DG 20:3_22:6

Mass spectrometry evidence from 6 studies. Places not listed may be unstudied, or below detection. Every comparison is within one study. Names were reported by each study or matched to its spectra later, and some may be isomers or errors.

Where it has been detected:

liver (Mus musculus) [2 studies]
liver tumor (Mus musculus) [2 studies]
heart (Mus musculus) [1 study]
kidney (Mus musculus) [1 study]

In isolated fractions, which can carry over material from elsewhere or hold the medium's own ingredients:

SH-SY5Y cells, endolysosomes (Homo sapiens) [1 study]
heart, mitochondria (Mus musculus) [1 study]

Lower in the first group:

Fads2 knockout vs wild type, in kidney of 8-10 week old male C57BL/6J mice: 10-fold (n=3)